DRT111 DNA-damage-repair/toleration protein 111, Arabidopsis thaliana [P42698]

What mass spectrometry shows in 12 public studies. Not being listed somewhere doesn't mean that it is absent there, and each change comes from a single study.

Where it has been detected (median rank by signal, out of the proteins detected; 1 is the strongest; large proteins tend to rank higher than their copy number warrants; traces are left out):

  seedling: #2800 of 6400 (2 studies, 1600 to 4000)
  root: #3300 of 7800 (2 studies, 1500 to 5100)
  whole plant: #5300 of 10000 (1 study)
  seed: #4800 of 7800 (1 study)

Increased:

  Arabidopsis thaliana plants; nitrogen starvation vs control with nitrogen, in atg8 nine-gene mutant: quantified only in atg8 N starvation (n=4)

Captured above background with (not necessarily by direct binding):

  streptavidin pull-downs from biotin-treated 7-day-old Arabidopsis thaliana seedlings; GBPL3-TurboID-3HA pull-down vs wild-type control pull-down: quantified only in GBPL3 bait (n=2)
  streptavidin pull-downs from 10-day-old Arabidopsis thaliana seedlings; ACINUS-TurboID vs TurboID-YFP control: 6.5× (n=3)
  streptavidin pull-downs from 10-day-old Arabidopsis thaliana seedlings; ACINUSΔRSB-TurboID vs TurboID-YFP control: 2.9× (n=3)
  streptavidin pull-downs from 10-day-old Arabidopsis thaliana seedlings; PININ-TurboID vs TurboID-YFP control: 35× (n=3)
  streptavidin pull-downs from 10-day-old Arabidopsis thaliana seedlings; SR45-TurboID vs TurboID-YFP control: 12× (n=3)
  streptavidin pull-downs from one-week-old Arabidopsis thaliana seedlings; CRWN3-TurboID pull-down vs wild-type control: quantified only in CRWN3 bait (n=3)
  streptavidin pull-downs from biotin-treated Arabidopsis thaliana seedlings expressing TurboID fusions; ACINUS ΔRSB-TurboID pull-down vs YFP-TurboID control: 2.9× (n=3)
  streptavidin pull-downs from biotin-treated Arabidopsis thaliana seedlings expressing TurboID fusions; RSB-TurboID pull-down vs YFP-TurboID control: 8.1× (n=3)

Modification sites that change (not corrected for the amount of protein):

  S187 phosphorylation (P42698): Arabidopsis thaliana suspension cell cultures; phosphite vs phosphate-starved: 2.4× lower (n=3)